ctaD, Cytochrome c oxidase subunit 1, Bordetella pertussis

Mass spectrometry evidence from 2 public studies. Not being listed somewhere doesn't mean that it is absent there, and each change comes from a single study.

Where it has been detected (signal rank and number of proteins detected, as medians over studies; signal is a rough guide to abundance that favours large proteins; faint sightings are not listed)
- cultured cells; rank 1100 of 2300 (1 study)

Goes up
- Bordetella pertussis Tohama I cultured in Steiner-Scholte medium; hfq deletion vs wild type, both in iron-replete medium: quantified only in hfq mutant iron-replete (n=4)
- Bordetella pertussis Tohama I cultured in Steiner-Scholte medium; hfq deletion vs wild type, both in iron-depleted medium: quantified only in hfq mutant iron-depleted (n=4)

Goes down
- Bordetella pertussis Tohama I cultured in Steiner-Scholte medium; iron-depleted vs iron-replete medium, hfq mutant: 8.4× (n=4)